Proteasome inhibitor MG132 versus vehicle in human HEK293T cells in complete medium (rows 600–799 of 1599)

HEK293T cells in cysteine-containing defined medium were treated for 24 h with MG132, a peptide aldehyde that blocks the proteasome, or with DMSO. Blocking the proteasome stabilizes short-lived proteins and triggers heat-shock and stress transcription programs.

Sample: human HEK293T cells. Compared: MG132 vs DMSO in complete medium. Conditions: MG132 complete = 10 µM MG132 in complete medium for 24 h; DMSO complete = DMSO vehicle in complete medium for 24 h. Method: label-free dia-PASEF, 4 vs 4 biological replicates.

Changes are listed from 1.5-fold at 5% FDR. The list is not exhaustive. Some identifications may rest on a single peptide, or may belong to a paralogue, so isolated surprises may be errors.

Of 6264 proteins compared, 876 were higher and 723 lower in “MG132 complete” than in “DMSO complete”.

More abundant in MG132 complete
gene,fold change,same direction in,q
ZBTB40,2.4x,4/4,0.01
ARHGAP11A,2.4x,4/4,0.0002
DAD1,2.4x,4/4,0.007
ODF2,2.4x,4/4,0.0001
USP11,2.4x,4/4,9e-05
IFFO1,2.4x,4/4,0.003
LPCAT1,2.4x,4/4,0.04
UBALD1,2.4x,4/4,0.0003
RIOK3,2.4x,4/4,0.005
APOE,2.4x,4/4,0.02
PBXIP1,2.4x,4/4,0.03
BBC3,2.4x,4/4,0.0004
KIFC1,2.3x,4/4,0.01
SPDL1,2.3x,4/4,0.0005
NECTIN2,2.3x,4/4,0.009
CCDC184,2.3x,4/4,0.0005
METTL26,2.3x,4/4,0.001
FBXO38,2.3x,4/4,0.02
FEZ1,2.3x,4/4,0.0003
RP2,2.3x,4/4,0.04
ZNF142,2.3x,4/4,0.001
CTSV,2.3x,4/4,0.0002
CDC34,2.3x,4/4,0.0002
UTP11,2.3x,4/4,0.0005
ZBTB43,2.3x,4/4,0.003
GLT8D1,2.3x,4/4,0.01
C3orf38,2.3x,4/4,0.03
APMAP,2.3x,4/4,0.005
CKAP2,2.3x,4/4,3e-05
ZNRF3,2.3x,4/4,0.01
KIF20B,2.3x,4/4,0.002
TMED9,2.3x,4/4,0.007
ZNF777,2.3x,4/4,0.0008
FAM32A,2.3x,4/4,3e-05
CDO1,2.3x,4/4,0.0006
ECD,2.3x,4/4,0.004
GNAI2,2.3x,4/4,0.002
BAG3,2.3x,4/4,0.0001
TMED5,2.3x,4/4,0.005
RGPD5,2.3x,4/4,0.004
GNB4,2.3x,4/4,0.02
RINT1,2.3x,4/4,0.02
HSP90AA4P,2.2x,4/4,0.003
SEMA6A,2.2x,4/4,0.004
SQLE,2.2x,4/4,0.01
MIIP,2.2x,4/4,0.02
UHRF1,2.2x,4/4,0.0002
RNF40,2.2x,4/4,0.002
PTTG1,2.2x,4/4,8e-05
NFIL3,2.2x,4/4,0.005
TSR3,2.2x,4/4,0.03
CPAP,2.2x,4/4,0.0003
RHEB,2.2x,4/4,0.002
SIGIRR,2.2x,4/4,0.0004
ELF4,2.2x,4/4,0.001
CUEDC2,2.2x,4/4,0.0002
REST,2.2x,4/4,0.0003
SUCO,2.2x,4/4,0.002
ACD,2.2x,4/4,0.0001
SDE2,2.2x,4/4,7e-05
CEP164,2.2x,4/4,0.003
CDCA5,2.2x,4/4,7e-05
GTF2H2/GTF2H2C,2.2x,4/4,0.0005
ATL2,2.2x,4/4,0.02
SHCBP1,2.2x,4/4,0.003
RAB11FIP3,2.2x,4/4,0.0004
YRDC,2.2x,4/4,0.002
DDX24,2.2x,4/4,0.002
ITGB3BP,2.2x,4/4,0.0007
NRAS,2.2x,4/4,0.0002
LMAN2,2.2x,4/4,0.003
TMED1,2.2x,4/4,0.004
SPTLC1,2.2x,4/4,0.001
BPNT2,2.2x,4/4,0.01
CEP57,2.2x,4/4,0.001
RAP1A,2.2x,4/4,0.0007
MLEC,2.2x,4/4,0.02
KLF4,2.2x,3/3,0.009
ZNF124,2.2x,4/4,0.004
CDC42,2.2x,4/4,0.002
MGRN1,2.2x,4/4,0.003
CCNB2,2.2x,4/4,0.0001
ZW10,2.2x,4/4,0.006
GPANK1,2.2x,4/4,0.01
ATG12,2.2x,4/4,0.02
FAM219A,2.2x,4/4,8e-05
DDI1,2.2x,4/4,0.004
UBR2,2.2x,4/4,0.005
ALKBH3,2.2x,4/4,0.001
SNAPC3,2.2x,4/4,0.03
RUNDC1,2.1x,4/4,0.02
BNIP3,2.1x,4/4,0.007
BRMS1,2.1x,4/4,0.02
UBE2R2,2.1x,4/4,0.0006
GPX4,2.1x,4/4,0.008
TPX2,2.1x,4/4,0.0001
PPTC7,2.1x,4/4,0.003
IL6ST,2.1x,4/4,0.01
ECE1,2.1x,4/4,0.04
RNF168,2.1x,4/4,0.0006

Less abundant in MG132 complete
gene,fold change,same direction in,q
HEXIM2,1.8x,4/4,0.001
MSH3,1.8x,4/4,0.0007
CMC1,1.8x,4/4,0.0007
FABP6,1.8x,4/4,0.008
ARFGAP1,1.8x,4/4,0.0007
ATAD2B,1.8x,4/4,0.003
TBC1D12,1.8x,4/4,0.003
BTF3L4,1.8x,4/4,0.001
GPSM1,1.8x,4/4,0.01
NCOA2,1.8x,4/4,0.003
NPM3,1.8x,4/4,0.002
ZNF318,1.8x,4/4,0.0008
AUTS2,1.8x,4/4,0.002
LIAT1,1.8x,4/4,0.001
SPARC,1.8x,4/4,0.005
RAPGEF6,1.8x,4/4,0.002
CALD1,1.8x,4/4,0.0006
CRTC1,1.8x,4/4,0.001
SOBP,1.8x,2/2,0.03
WAC,1.8x,4/4,0.0006
GYG1,1.8x,4/4,0.004
SNX18,1.8x,4/4,0.005
FAM234A,1.8x,4/4,0.02
ZIC5,1.8x,4/4,0.03
ARPC1B,1.8x,4/4,0.003
VIPAS39,1.8x,4/4,0.008
MAP2K4,1.8x,4/4,0.003
MRPL32,1.8x,4/4,0.002
INPPL1,1.8x,4/4,0.02
ARID1A,1.8x,4/4,0.0005
BEND3,1.8x,4/4,0.007
EML4,1.8x,4/4,0.0003
IGF1R,1.8x,4/4,0.02
POLR1D,1.8x,4/4,0.0005
ARID1B,1.8x,4/4,0.002
PLA2G12A,1.8x,4/4,0.003
ANP32E,1.8x,4/4,0.001
EEF2K,1.8x,4/4,0.001
PHC1,1.8x,4/4,0.009
NFIA,1.8x,4/4,0.02
NDUFAB1,1.8x,4/4,0.001
ANP32A,1.8x,4/4,0.001
LSM4,1.8x,4/4,0.002
DAG1,1.8x,4/4,0.001
FABP5,1.8x,4/4,0.0008
FKBP3,1.8x,4/4,0.0006
S100A13,1.8x,4/4,0.002
PNKD,1.8x,3/3,0.02
PPP1R14B,1.8x,4/4,0.001
EEA1,1.8x,4/4,0.0009
GLCCI1,1.8x,4/4,0.001
MTMR1,1.8x,4/4,0.03
MAP1S,1.8x,4/4,0.01
PRDM10,1.7x,4/4,0.008
DBN1,1.7x,4/4,0.001
PKP2,1.7x,4/4,0.006
CLNS1A,1.7x,4/4,0.0009
DTNA,1.7x,4/4,0.008
PHACTR4,1.7x,4/4,0.0007
NDUFS8,1.7x,4/4,0.02
SUMO1,1.7x,4/4,0.003
MLLT10,1.7x,4/4,0.001
PVALB,1.7x,4/4,0.01
FBXL19,1.7x,4/4,0.005
REPIN1,1.7x,4/4,0.002
AP3S1,1.7x,4/4,0.002
BIN1,1.7x,4/4,0.002
TSHZ3,1.7x,4/4,0.01
TIMM44,1.7x,4/4,0.001
CAMK2G,1.7x,4/4,0.003
TRIM9,1.7x,4/4,0.02
ATP5F1D,1.7x,4/4,0.0005
CLASP2,1.7x,4/4,0.003
CAAP1,1.7x,4/4,0.001
MXRA7,1.7x,4/4,0.003
CTNNBIP1,1.7x,4/4,0.004
CCDC124,1.7x,4/4,0.0007
RPS6KB1,1.7x,4/4,0.03
NEK1,1.7x,4/4,0.004
SRP19,1.7x,4/4,0.001
MCRIP1,1.7x,4/4,0.001
CTTN,1.7x,4/4,0.001
H1-3,1.7x,4/4,0.001
NEBL,1.7x,4/4,0.006
PEBP1,1.7x,4/4,0.004
MVD,1.7x,4/4,0.02
GGH,1.7x,4/4,0.002
WDR44,1.7x,4/4,0.002
MRGBP,1.7x,4/4,0.0008
FKBP7,1.7x,4/4,0.002
THTPA,1.7x,4/4,0.002
MARK2,1.7x,4/4,0.002
BRAT1,1.7x,4/4,0.007
EYA4,1.7x,4/4,0.002
SNCG,1.7x,4/4,0.001
CBX8,1.7x,4/4,0.01
HMCES,1.7x,4/4,0.002
CPLX1,1.7x,4/4,0.002
MRPL58,1.7x,4/4,0.01
NDUFB1,1.7x,4/4,0.03